## LOC_Os12g43440 (Os12g0630100 protein), Oryza sativa [Q2QLS8]

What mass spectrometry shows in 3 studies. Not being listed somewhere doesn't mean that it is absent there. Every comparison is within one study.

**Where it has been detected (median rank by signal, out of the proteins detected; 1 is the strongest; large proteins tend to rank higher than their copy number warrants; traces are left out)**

  leaf (Oryza sativa with Magnaporthe oryzae): rank 560 of 2300 (1 study)
  leaf: rank 1100 of 4500 (2 studies, 340 to 1900)
  shoot (Oryza sativa with Rhizoctonia solani): rank 2700 of 4300 (1 study)
  shoot: rank 2800 of 4300 (1 study)

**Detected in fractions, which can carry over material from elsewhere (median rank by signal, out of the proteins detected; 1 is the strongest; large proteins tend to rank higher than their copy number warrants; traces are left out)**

  shoot, extracellular vesicles: rank 700 of 3900 (1 study)
  shoot, extracellular vesicles (Oryza sativa with Rhizoctonia solani): rank 860 of 3300 (1 study)